**Oryza sativa Os03g0367000, peptidylprolyl isomerase**

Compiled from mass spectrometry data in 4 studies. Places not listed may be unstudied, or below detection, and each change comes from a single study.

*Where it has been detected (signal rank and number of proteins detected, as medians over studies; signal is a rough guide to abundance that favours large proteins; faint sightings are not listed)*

leaf | #3000 of 7800 (3 studies, 1900 to 4400)
seedling | #2300 of 4200 (1 study)
seed | #3200 of 6000 (1 study)

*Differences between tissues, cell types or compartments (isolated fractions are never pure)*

seed vs leaf, in Oryza sativa: 2.2x lower (n=3)